Aedes aegypti 5576287 Delta(3,5)-Delta(2,4)-dienoyl-CoA isomerase, mitochondrial [A0A1S4FW40]

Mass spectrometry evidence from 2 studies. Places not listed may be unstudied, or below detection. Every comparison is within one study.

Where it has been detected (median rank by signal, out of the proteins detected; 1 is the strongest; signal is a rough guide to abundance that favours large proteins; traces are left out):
Aag-2 cells	no. 360 of 1400 (1 study)
embryo (Aedes aegypti with Wolbachia pipientis)	no. 320 of 1000 (1 study)
testis (Aedes aegypti with Wolbachia pipientis)	no. 710 of 2400 (1 study)
Aag-2 cells (Aedes aegypti with Chikungunya virus)	no. 550 of 1300 (1 study)